Salmo salar LOC106582467, Cytochrome c

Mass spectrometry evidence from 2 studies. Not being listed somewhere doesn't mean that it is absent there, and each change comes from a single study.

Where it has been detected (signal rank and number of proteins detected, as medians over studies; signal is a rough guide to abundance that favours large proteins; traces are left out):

- foodcrust — rank 46 of 190 (1 study)
- medulla oblongata — rank 730 of 9100 (1 study)
- optic tectum — rank 760 of 9400 (1 study)
- cerebellum — rank 890 of 9300 (1 study)
- telencephalon — rank 1100 of 9700 (1 study)
- pituitary gland — rank 3900 of 9400 (1 study)